**Gallus gallus CHKA Uncharacterized protein**

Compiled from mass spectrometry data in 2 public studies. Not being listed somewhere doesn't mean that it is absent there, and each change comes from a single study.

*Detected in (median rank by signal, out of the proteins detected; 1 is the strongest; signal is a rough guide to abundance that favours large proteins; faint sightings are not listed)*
DT40 cells; rank 2900 of 4100 (1 study)

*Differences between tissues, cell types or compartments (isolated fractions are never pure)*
Gallus gallus embryo cells | migrasomes (collagen) vs cell body | 2-fold lower (n=3)
Gallus gallus embryo cells | migrasomes (trypsin) vs cell body | 1.9-fold lower (n=2)